Proteome of MZ1-resistant versus parental SUM159 human breast cancer cells (1 to 366 of 1464)

MZ1 is a PROTAC that links a BET bromodomain ligand to a VHL E3 ligase binder, so that BRD4 and related proteins are tagged for proteasomal degradation. SUM159 breast cancer cells were kept under MZ1 exposure until a resistant population emerged, and its whole-cell proteome was compared with that of the parental cells.

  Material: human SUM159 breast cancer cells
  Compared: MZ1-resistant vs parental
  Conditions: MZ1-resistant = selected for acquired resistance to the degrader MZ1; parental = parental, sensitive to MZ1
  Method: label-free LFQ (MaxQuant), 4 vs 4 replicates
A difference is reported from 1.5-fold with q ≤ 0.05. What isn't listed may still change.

Of 5185 proteins compared, 699 were higher and 765 lower in “MZ1-resistant” than in “parental”.

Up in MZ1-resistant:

| gene name | protein name | factor |
| --- | --- | --- |
| EPB41L3 | Band 4.1-like protein 3 | 250× |
| PAGE2/PAGE2B | P antigen family member 2 | 140× |
| FHL1 | Four and a half LIM domains protein 1 | 34× |
| L1CAM | Neural cell adhesion molecule L1 | 26× |
| ABCB1 | ATP-dependent translocase ABCB1 | 22× |
| ADIRF | Adipogenesis regulatory factor | 21× |
| CPA4 | Carboxypeptidase A4 | 20× |
| SPANXA1 | Sperm protein associated with the nucleus on the X chromosome A | 16× |
| CD9 | CD9 antigen | 16× |
| MMP1 | Interstitial collagenase | 15× |
| DPYSL3 | Dihydropyrimidinase-related protein 3 | 12× |
| PAPSS2 | Bifunctional 3'-phosphoadenosine 5'-phosphosulfate synthase 2 | 12× |
| RTN1 | Reticulon-1 | 12× |
| DOP1B | Protein DOP1B | 11× |
| TOM1L2 | TOM1-like protein 2 | 9.7× |
| TLN2 | Talin-2 | 9.6× |
| MAGEC1 | Melanoma-associated antigen C1 | 8.7× |
| CRISPLD2 | Cysteine-rich secretory protein LCCL domain-containing 2 | 8.6× |
| SERPINB2 | Plasminogen activator inhibitor 2 | 8× |
| DHRS2 | Dehydrogenase/reductase SDR family member 2, mitochondrial | 7.7× |
| BPHL | Serine hydrolase BPHL | 7.5× |
| ARRDC1 | Arrestin domain-containing protein 1 | 7.5× |
| GSN | Gelsolin | 7.4× |
| TIMP1 | Metalloproteinase inhibitor 1 | 7.2× |
| HABP2 | Factor VII-activating protease | 7.1× |
| HUS1 | Checkpoint protein HUS1 | 7× |
| UBAP1 | Ubiquitin-associated protein 1 | 6.7× |
| CETN2 | Centrin-2 | 6.1× |
| CAPG | Macrophage-capping protein | 5.8× |
| FRMD4B | FERM domain-containing protein 4B | 5.8× |
| MPP1 | 55 kDa erythrocyte membrane protein | 5.5× |
| CCN2 | CCN family member 2 | 5.4× |
| TAX1BP1 | Tax1-binding protein 1 | 5.3× |
| CKAP2 | Cytoskeleton-associated protein 2 | 5.3× |
| NEDD4L | E3 ubiquitin-protein ligase NEDD4-like | 5.2× |
| CPT1A | Carnitine O-palmitoyltransferase 1, liver isoform | 5× |
| FUNDC2 | FUN14 domain-containing protein 2 | 4.9× |
| KRT8 | Keratin, type II cytoskeletal 8 | 4.8× |
| CXADR | Coxsackievirus and adenovirus receptor | 4.8× |
| DHRS7 | Dehydrogenase/reductase SDR family member 7 | 4.6× |
| MYO5A | Unconventional myosin-Va | 4.6× |
| VAT1L | Synaptic vesicle membrane protein VAT-1 homolog-like | 4.3× |
| SYNM | Synemin | 4.3× |
| EPB41L1 | Band 4.1-like protein 1 | 4.2× |
| CCNDBP1 | Cyclin-D1-binding protein 1 | 4.2× |
| DBT | Lipoamide acyltransferase component of branched-chain alpha-keto acid dehydrogenase complex, mitochondrial | 4.2× |
| DDAH1 | N(G),N(G)-dimethylarginine dimethylaminohydrolase 1 | 4.2× |
| CNN3 | Calponin-3 | 3.8× |
| PARN | Poly(A)-specific ribonuclease PARN | 3.8× |
| ITGB4 | Integrin beta-4 | 3.8× |
| ARL15 | ADP-ribosylation factor-like protein 15 | 3.8× |
| CLEC3B | Tetranectin | 3.8× |
| LSR | Lipolysis-stimulated lipoprotein receptor | 3.8× |
| ABCD1 | ATP-binding cassette sub-family D member 1 | 3.8× |
| SYTL2 | Synaptotagmin-like protein 2 | 3.8× |
| PLEKHA5 | Pleckstrin homology domain-containing family A member 5 | 3.7× |
| PEG10 | Retrotransposon-derived protein PEG10 | 3.7× |
| EPB41L5 | Band 4.1-like protein 5 | 3.7× |
| L2HGDH | L-2-hydroxyglutarate dehydrogenase, mitochondrial | 3.6× |
| LASP1 | LIM and SH3 domain protein 1 | 3.6× |
| PLAT | Tissue-type plasminogen activator | 3.5× |
| STX3 | Syntaxin-3 | 3.5× |
| DIAPH3 | Protein diaphanous homolog 3 | 3.4× |
| EPHA2 | Ephrin type-A receptor 2 | 3.3× |
| MECP2 | Methyl-CpG-binding protein 2 | 3.3× |
| PEX19 | Peroxisomal biogenesis factor 19 | 3.3× |
| DOCK9 | Dedicator of cytokinesis protein 9 | 3.3× |
| ACAA2 | 3-ketoacyl-CoA thiolase, mitochondrial | 3.3× |
| S100A10 | Protein S100-A10 | 3.2× |
| CRIP2 | Cysteine-rich protein 2 | 3.2× |
| ATG4B | Cysteine protease ATG4B | 3.1× |
| CCN1 | CCN family member 1 | 3.1× |
| TJP2 | Tight junction protein 2 | 3× |
| RBBP5 | Retinoblastoma-binding protein 5 | 3× |
| AHNAK2 | Protein AHNAK2 | 3× |
| STXBP1 | Syntaxin-binding protein 1 | 3× |
| GDI1 | Rab GDP dissociation inhibitor alpha | 2.9× |
| SEMA7A | Semaphorin-7A | 2.9× |
| CAP2 | Adenylyl cyclase-associated protein 2 | 2.9× |
| CYP1A1 | Cytochrome P450 1A1 | 2.9× |
| STX12 | Syntaxin-12 | 2.9× |
| RASAL2 | Ras GTPase-activating protein nGAP | 2.9× |
| NQO1 | NAD(P)H dehydrogenase [quinone] 1 | 2.9× |
| HACD3 | Very-long-chain (3R)-3-hydroxyacyl-CoA dehydratase 3 | 2.9× |
| KRT18 | Keratin, type I cytoskeletal 18 | 2.8× |
| SDSL | Serine dehydratase-like | 2.8× |
| TJP1 | Tight junction protein 1 | 2.8× |
| FBXL8 | F-box/LRR-repeat protein 8 | 2.8× |
| POLE4 | DNA polymerase epsilon subunit 4 | 2.8× |
| ITPR2 | Inositol 1,4,5-trisphosphate-gated calcium channel ITPR2 | 2.8× |
| GNAI1 | Guanine nucleotide-binding protein G(i) subunit alpha-1 | 2.8× |
| FLNA | Filamin-A | 2.8× |
| TES | Testin | 2.8× |
| GNS | N-acetylglucosamine-6-sulfatase | 2.8× |
| MTM1 | Myotubularin | 2.8× |
| CCDC32 | Coiled-coil domain-containing protein 32 | 2.8× |
| CAMK4 | Calcium/calmodulin-dependent protein kinase type IV | 2.8× |
| EPB41L2 | Band 4.1-like protein 2 | 2.8× |
| VAMP7 | Vesicle-associated membrane protein 7 | 2.7× |
| BCAP31 | B-cell receptor-associated protein 31 | 2.7× |
| TXNRD1 | Thioredoxin reductase 1, cytoplasmic | 2.7× |
| ORMDL1/ORMDL2 | ORM1-like protein 1 | 2.7× |
| MCAM | Cell surface glycoprotein MUC18 | 2.7× |
| NT5C2 | Cytosolic purine 5'-nucleotidase | 2.7× |
| SLC12A2 | Solute carrier family 12 member 2 | 2.7× |
| MYADM | Myeloid-associated differentiation marker | 2.7× |
| NPC2 | NPC intracellular cholesterol transporter 2 | 2.7× |
| NT5E | 5'-nucleotidase | 2.7× |
| RRM2 | Ribonucleoside-diphosphate reductase subunit M2 | 2.7× |
| CCZ1/CCZ1B | Vacuolar fusion protein CCZ1 homolog | 2.6× |
| FAM50A | Protein FAM50A | 2.6× |
| GSTK1 | Glutathione S-transferase kappa 1 | 2.6× |
| FNBP1 | Formin-binding protein 1 | 2.6× |
| CSPG4 | Chondroitin sulfate proteoglycan 4 | 2.6× |
| GPATCH1 | G patch domain-containing protein 1 | 2.6× |
| SERPINE1 | Plasminogen activator inhibitor 1 | 2.6× |
| PARP12 | Protein mono-ADP-ribosyltransferase PARP12 | 2.6× |
| HEBP1 | Heme-binding protein 1 | 2.6× |
| NAXD | ATP-dependent (S)-NAD(P)H-hydrate dehydratase | 2.6× |
| ARK2N | Protein ARK2N | 2.6× |
| RRAS2 | Ras-related protein R-Ras2 | 2.5× |
| STK10 | Serine/threonine-protein kinase 10 | 2.5× |
| MYO1E | Unconventional myosin-Ie | 2.5× |
| PALM2AKAP2 | PALM2-AKAP2 fusion protein | 2.5× |
| HSDL2 | Hydroxysteroid dehydrogenase-like protein 2 | 2.5× |
| TUBB3 | Tubulin beta-3 chain | 2.5× |
| PNPLA2 | Patatin-like phospholipase domain-containing protein 2 | 2.5× |
| BRAT1 | Integrator complex assembly factor BRAT1 | 2.5× |
| STK39 | STE20/SPS1-related proline-alanine-rich protein kinase | 2.4× |
| MAP1LC3B/MAP1LC3B2 | Microtubule-associated protein 1 light chain 3 beta | 2.4× |
| TIMELESS | Protein timeless homolog | 2.4× |
| SLC2A3/SLC2A14 | Solute carrier family 2, facilitated glucose transporter member 3 | 2.4× |
| SH3BGRL3 | SH3 domain-binding glutamic acid-rich-like protein 3 | 2.4× |
| TNPO2 | Transportin-2 | 2.4× |
| ACADVL | Very long-chain specific acyl-CoA dehydrogenase, mitochondrial | 2.4× |
| POLB | DNA polymerase beta | 2.4× |
| TIGAR | Fructose-2,6-bisphosphatase TIGAR | 2.4× |
| DHRS7B | Dehydrogenase/reductase SDR family member 7B | 2.4× |
| CDCA3 | Cell division cycle-associated protein 3 | 2.4× |
| TP53I3 | Quinone oxidoreductase PIG3 | 2.4× |
| SIAE | Sialate O-acetylesterase | 2.4× |
| ABR | Active breakpoint cluster region-related protein | 2.4× |
| G6PD | Glucose-6-phosphate 1-dehydrogenase | 2.4× |
| ACTB | Actin, cytoplasmic 1 | 2.4× |
| AAMDC | Mth938 domain-containing protein | 2.4× |
| ACOT7 | Cytosolic acyl coenzyme A thioester hydrolase | 2.4× |
| ARHGAP17 | Rho GTPase-activating protein 17 | 2.4× |

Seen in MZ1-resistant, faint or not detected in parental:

| gene | description | replicates detected |
| --- | --- | --- |
| GPNMB | Transmembrane glycoprotein NMB | 4/4 |
| AKAP12 | A-kinase anchor protein 12 | 4/4 |
| PPP1R12C | Protein phosphatase 1 regulatory subunit 12C | 4/4 |
| GLIPR2 | Golgi-associated plant pathogenesis-related protein 1 | 4/4 |
| TTF2 | Transcription termination factor 2 | 4/4 |
| CYSRT1 | Cysteine-rich tail protein 1 | 4/4 |
| DYNLT3 | Dynein light chain Tctex-type 3 | 4/4 |
| AFAP1L2 | Actin filament-associated protein 1-like 2 | 4/4 |
| CDKN2A/CDKN2B | Cyclin-dependent kinase inhibitor 2A | 4/4 |
| FXN | Frataxin, mitochondrial | 4/4 |
| PLXDC2 | Plexin domain-containing protein 2 | 4/4 |
| WIPF2 | WAS/WASL-interacting protein family member 2 | 4/4 |
| PKP2 | Plakophilin-2 | 4/4 |
| PDE5A | cGMP-specific 3',5'-cyclic phosphodiesterase | 4/4 |
| GLT8D2 | Glycosyltransferase 8 domain-containing protein 2 | 4/4 |
| ABHD17B | Alpha/beta hydrolase domain-containing protein 17B | 4/4 |
| PEAK1 | Inactive tyrosine-protein kinase PEAK1 | 4/4 |
| ENDOD1 | Endonuclease domain-containing 1 protein | 4/4 |
| OIP5 | Protein Mis18-beta | 4/4 |
| CORO2B | Coronin-2B | 4/4 |
| ZZEF1 | Zinc finger ZZ-type and EF-hand domain-containing protein 1 | 4/4 |
| ANKIB1 | Ankyrin repeat and IBR domain-containing protein 1 | 4/4 |
| CRTC2 | CREB-regulated transcription coactivator 2 | 4/4 |
| DIP2A/DIP2C | Disco-interacting protein 2 homolog A | 4/4 |
| MCOLN1 | Mucolipin-1 | 4/4 |
| GDAP2 | Ganglioside-induced differentiation-associated protein 2 | 4/4 |
| SORL1 | Sortilin-related receptor | 4/4 |
| DDX4 | Probable ATP-dependent RNA helicase DDX4 | 4/4 |

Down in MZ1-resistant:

| gene | description | factor |
| --- | --- | --- |
| TYMP | Thymidine phosphorylase | 250× |
| S100A3 | Protein S100-A3 | 42× |
| S100A2 | Protein S100-A2 | 38× |
| PLA2G4A | Cytosolic phospholipase A2 | 26× |
| H2AC20/H2AC18 | Histone H2A type 2-C | 23× |
| MEST | Mesoderm-specific transcript homolog protein | 23× |
| SYNE2 | Nesprin-2 | 20× |
| COL8A1 | Collagen alpha-1(VIII) chain | 16× |
| MOCOS | Molybdenum cofactor sulfurase | 15× |
| P3H3 | Prolyl 3-hydroxylase 3 | 15× |
| COL7A1 | Collagen alpha-1(VII) chain | 14× |
| NRP2 | Neuropilin-2 | 13× |
| MSMO1 | Methylsterol monooxygenase 1 | 12× |
| TGFB1I1 | Transforming growth factor beta-1-induced transcript 1 protein | 11× |
| CDH6 | Cadherin-6 | 8.9× |
| AKR1C2 | Aldo-keto reductase family 1 member C2 | 8.1× |
| LCP1 | Plastin-2 | 8.1× |
| ABCB6 | ATP-binding cassette sub-family B member 6 | 7.3× |
| PHGDH | D-3-phosphoglycerate dehydrogenase | 7.3× |
| AASS | Alpha-aminoadipic semialdehyde synthase, mitochondrial | 7.2× |
| BABAM2 | BRISC and BRCA1-A complex member 2 | 7× |
| RAB3D | Ras-related protein Rab-3D | 6.9× |
| ACY1 | Aminoacylase-1 | 6.8× |
| KIRREL1 | Kin of IRRE-like protein 1 | 6.7× |
| CHRAC1 | Chromatin accessibility complex protein 1 | 6.7× |
| NT5DC2 | 5'-nucleotidase domain-containing protein 2 | 6.4× |
| GALNT5 | Polypeptide N-acetylgalactosaminyltransferase 5 | 6.3× |
| C3 | Complement C3 | 6.2× |
| PARP9 | Protein mono-ADP-ribosyltransferase PARP9 | 6× |
| EIF1B | Eukaryotic translation initiation factor 1b | 5.9× |
| FMNL3 | Formin-like protein 3 | 5.9× |
| SAP18 | Histone deacetylase complex subunit SAP18 | 5.8× |
| BRD4 | Bromodomain-containing protein 4 | 5.8× |
| STXBP2 | Syntaxin-binding protein 2 | 5.8× |
| HSPG2 | Basement membrane-specific heparan sulfate proteoglycan core protein | 5.7× |
| HIGD1A | HIG1 domain family member 1A, mitochondrial | 5.6× |
| PAAT | ATPase PAAT | 5.6× |
| CASP1 | Caspase-1 | 5.6× |
| PDCD2L | Programmed cell death protein 2-like | 5.5× |
| H3C15 | Histone H3.2 | 5.5× |
| FKBP11 | Peptidyl-prolyl cis-trans isomerase FKBP11 | 5.5× |
| IFT46 | Intraflagellar transport protein 46 homolog | 5.4× |
| FN1 | Fibronectin | 5.3× |
| OCIAD2 | OCIA domain-containing protein 2 | 5.3× |
| SLC25A15 | Mitochondrial ornithine transporter 1 | 5.3× |
| SLC7A1 | High affinity cationic amino acid transporter 1 | 5.2× |
| EPPK1 | Epiplakin | 5.1× |
| INTS3 | Integrator complex subunit 3 | 5× |
| SCD | Stearoyl-CoA desaturase | 5× |
| ISOC2 | Isochorismatase domain-containing protein 2 | 4.9× |
| STK11IP | Serine/threonine-protein kinase 11-interacting protein | 4.9× |
| DESI1 | Desumoylating isopeptidase 1 | 4.9× |
| TRIM47 | E3 ubiquitin-protein ligase TRIM47 | 4.8× |
| HMGCS1 | Hydroxymethylglutaryl-CoA synthase, cytoplasmic | 4.8× |
| ATP13A3 | Polyamine-transporting ATPase 13A3 | 4.7× |
| SORBS2 | Sorbin and SH3 domain-containing protein 2 | 4.7× |
| S100A6 | Protein S100-A6 | 4.7× |
| SLC25A32 | Solute carrier family 25 member 32 | 4.7× |
| APOBEC3C | DNA dC->dU-editing enzyme APOBEC-3C | 4.6× |
| CTSS | Cathepsin S | 4.6× |
| CA12 | Carbonic anhydrase 12 | 4.5× |
| DCAF13 | DDB1- and CUL4-associated factor 13 | 4.4× |
| SLIT2 | Slit homolog 2 protein | 4.3× |
| AMD1 | S-adenosylmethionine decarboxylase proenzyme | 4.3× |
| SDR39U1 | Epimerase family protein SDR39U1 | 4.2× |
| MCRIP2 | MAPK regulated corepressor interacting protein 2 | 4.2× |
| NCAM1 | Neural cell adhesion molecule 1 | 4.2× |
| NOA1 | Nitric oxide-associated protein 1 | 4.2× |
| COL6A3 | Collagen alpha-3(VI) chain | 4.2× |
| TGFB2 | Transforming growth factor beta-2 proprotein | 4.1× |
| RPL22L1 | Ribosomal protein eL22-like | 4.1× |
| SUPT20H | Transcription factor SPT20 homolog | 4.1× |
| GBP4 | Guanylate-binding protein 4 | 4.1× |
| INTS14 | Integrator complex subunit 14 | 4.1× |
| SPART | Spartin | 4× |
| DERL1 | Derlin-1 | 4× |
| GSE1 | Genetic suppressor element 1 | 4× |
| ARF1/ARF3 | ADP-ribosylation factor 1 | 4× |
| RASA3 | Ras GTPase-activating protein 3 | 4× |
| CDC20 | Cell division cycle protein 20 homolog | 4× |
| EEF2K | Eukaryotic elongation factor 2 kinase | 3.9× |
| SNCA | Alpha-synuclein | 3.9× |
| AFAP1 | Actin filament-associated protein 1 | 3.9× |
| KYNU | Kynureninase | 3.9× |
| MAPK3 | Mitogen-activated protein kinase 3 | 3.9× |
| TNFAIP8 | Tumor necrosis factor alpha-induced protein 8 | 3.8× |
| LIMCH1 | LIM and calponin homology domains-containing protein 1 | 3.7× |
| PTGR2 | Prostaglandin reductase 2 | 3.7× |
| KBTBD4 | Kelch repeat and BTB domain-containing protein 4 | 3.7× |
| LAMB2 | Laminin subunit beta-2 | 3.6× |
| AGPAT1 | 1-acyl-sn-glycerol-3-phosphate acyltransferase alpha | 3.6× |
| GDF15 | Growth/differentiation factor 15 | 3.5× |
| SLC39A6 | Zinc transporter ZIP6 | 3.5× |
| TMX4 | Thioredoxin-related transmembrane protein 4 | 3.5× |
| GBP2 | Guanylate-binding protein 2 | 3.5× |
| ANXA6 | Annexin A6 | 3.4× |
| LAMB3 | Laminin subunit beta-3 | 3.4× |
| RAP2B | Ras-related protein Rap-2b | 3.4× |
| SELENOM | Selenoprotein M | 3.3× |
| MRPS18B | Small ribosomal subunit protein mS40 | 3.3× |
| SOST | Sclerostin | 3.3× |
| UBE2L6 | Ubiquitin/ISG15-conjugating enzyme E2 L6 | 3.3× |
| RBM7 | RNA-binding protein 7 | 3.2× |
| TMEM14C | Transmembrane protein 14C | 3.2× |
| PXK | PX domain-containing protein kinase-like protein | 3.2× |
| TRMT11 | tRNA (guanine(10)-N(2))-methyltransferase TRMT11 | 3.2× |
| RBM6 | RNA-binding protein 6 | 3.2× |
| GEMIN6 | Gem-associated protein 6 | 3.2× |
| COL6A2 | Collagen alpha-2(VI) chain | 3.1× |
| RELB | Transcription factor RelB | 3.1× |
| SRSF10 | Serine/arginine-rich splicing factor 10 | 3.1× |
| FBXO7 | F-box only protein 7 | 3.1× |
| SERPINH1 | Serpin H1 | 3.1× |
| N4BP1 | NEDD4-binding protein 1 | 3.1× |
| DHCR7 | 7-dehydrocholesterol reductase | 3.1× |
| CUL4A | Cullin-4A | 3.1× |
| THAP11 | THAP domain-containing protein 11 | 3× |
| CA9 | Carbonic anhydrase 9 | 3× |
| CASP3 | Caspase-3 | 2.9× |
| ATR | Serine/threonine-protein kinase ATR | 2.9× |
| MT-ND4 | NADH-ubiquinone oxidoreductase chain 4 | 2.9× |
| PLOD2 | Procollagen-lysine,2-oxoglutarate 5-dioxygenase 2 | 2.9× |
| FDFT1 | Squalene synthase | 2.9× |
| COMMD2 | COMM domain-containing protein 2 | 2.9× |
| PTK7 | Inactive tyrosine-protein kinase 7 | 2.9× |
| FASN | Fatty acid synthase | 2.9× |
| ACSL5 | Long-chain-fatty-acid--CoA ligase 5 | 2.9× |
| TMEM201 | Transmembrane protein 201 | 2.9× |
| MTMR2 | Phosphatidylinositol-3,5-bisphosphate 3-phosphatase MTMR2 | 2.8× |
| SLC4A7 | Sodium bicarbonate cotransporter 3 | 2.8× |
| MTFP1 | Mitochondrial fission process protein 1 | 2.8× |
| GPD2 | Glycerol-3-phosphate dehydrogenase, mitochondrial | 2.8× |
| NT5C | 5'(3')-deoxyribonucleotidase, cytosolic type | 2.8× |
| PKIG | cAMP-dependent protein kinase inhibitor gamma | 2.8× |
| PLXNA1 | Plexin-A1 | 2.8× |
| NFKB1 | Nuclear factor NF-kappa-B p105 subunit | 2.8× |
| C5orf22 | UPF0489 protein C5orf22 | 2.8× |
| TRIM65 | E3 ubiquitin-protein ligase TRIM65 | 2.8× |
| NUDT9 | ADP-ribose pyrophosphatase, mitochondrial | 2.8× |
| SLC39A14 | Metal cation symporter ZIP14 | 2.7× |
| LARP7 | La-related protein 7 | 2.7× |
| B3GLCT | Beta-1,3-glucosyltransferase | 2.7× |
| GPX1 | Glutathione peroxidase 1 | 2.7× |
| BST2 | Bone marrow stromal antigen 2 | 2.7× |
| GLT8D1 | Glycosyltransferase 8 domain-containing protein 1 | 2.7× |
| DOCK10 | Dedicator of cytokinesis protein 10 | 2.7× |
| GPD1L | Glycerol-3-phosphate dehydrogenase 1-like protein | 2.7× |
| RBFOX2/RBFOX3/RBFOX1 | RNA binding protein fox-1 homolog 2 | 2.7× |

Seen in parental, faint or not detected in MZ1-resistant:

| gene name | protein | replicates detected |
| --- | --- | --- |
| VCAM1 | Vascular cell adhesion protein 1 | 4/4 |
| SMARCAD1 | SWI/SNF-related matrix-associated actin-dependent regulator of chromatin subfamily A containing DEAD/H box 1 | 4/4 |
| BACC1 | BPTF-associated chromatin complex component 1 | 4/4 |
| CADM1 | Cell adhesion molecule 1 | 4/4 |
| HLA-E | HLA class I histocompatibility antigen, alpha chain E | 4/4 |
| PRXL2A | Peroxiredoxin-like 2A | 4/4 |
| MCTP2 | Multiple C2 and transmembrane domain-containing protein 2 | 4/4 |
| SEL1L3 | Protein sel-1 homolog 3 | 4/4 |
| GNA15 | Guanine nucleotide-binding protein subunit alpha-15 | 4/4 |
| IFI44 | Interferon-induced protein 44 | 4/4 |
| ASPHD1 | Aspartate beta-hydroxylase domain-containing protein 1 | 4/4 |
| TMEM41A | Transmembrane protein 41A | 4/4 |
| XRCC4 | DNA repair protein XRCC4 | 4/4 |
| EGLN1 | Egl nine homolog 1 | 4/4 |
| RAD17 | Cell cycle checkpoint protein RAD17 | 4/4 |
| RBKS | Ribokinase | 4/4 |
| ARL6 | ADP-ribosylation factor-like protein 6 | 4/4 |
| MYO1D | Unconventional myosin-Id | 4/4 |
| UBL3 | Ubiquitin-like protein 3 | 4/4 |
| PANK3 | Pantothenate kinase 3 | 4/4 |
| ATRN | Attractin | 4/4 |
| SMAD1 | Mothers against decapentaplegic homolog 1 | 4/4 |
| LARP1B | La-related protein 1B | 4/4 |
| POSTN | Periostin | 4/4 |
| CARD16 | Caspase recruitment domain-containing protein 16 | 4/4 |
| CSNK1G3/CSNK1G2 | Casein kinase I isoform gamma-3 | 4/4 |
| AHDC1 | Transcription factor Gibbin | 4/4 |
| CBLB | E3 ubiquitin-protein ligase CBL-B | 4/4 |
| ARHGAP31 | Rho GTPase-activating protein 31 | 4/4 |
| KIAA0319L | Dyslexia-associated protein KIAA0319-like protein | 4/4 |
| DFFB | DNA fragmentation factor subunit beta | 4/4 |
| ZMYND11 | Zinc finger MYND domain-containing protein 11 | 4/4 |
| DIS3L | DIS3-like exonuclease 1 | 4/4 |
| PACC1 | Proton-activated chloride channel | 4/4 |
| SLC26A2 | Sulfate transporter | 4/4 |
| GHDC | GH3 domain-containing protein | 4/4 |
| MTIF3 | Translation initiation factor IF-3, mitochondrial | 4/4 |
| BRD1 | Bromodomain-containing protein 1 | 4/4 |
| PHRF1 | PHD and RING finger domain-containing protein 1 | 4/4 |
| CCNC | Cyclin-C | 4/4 |
| ARAP3 | Arf-GAP with Rho-GAP domain, ANK repeat and PH domain-containing protein 3 | 4/4 |
| ESRRA/ESRRB | Steroid hormone receptor ERR1 | 4/4 |
| WDCP | WD repeat and coiled-coil-containing protein | 4/4 |

The drug efflux pump ABCB1 (MDR1, P-glycoprotein) is about 21-fold higher in the resistant cells, which fits efflux of the degrader. Several cancer/testis antigens (PAGE2, SPANXA1, MAGEC1) are also raised, and histones are lower overall. A population selected over a long period differs from its parent in many ways, so most individual changes need not be linked to resistance.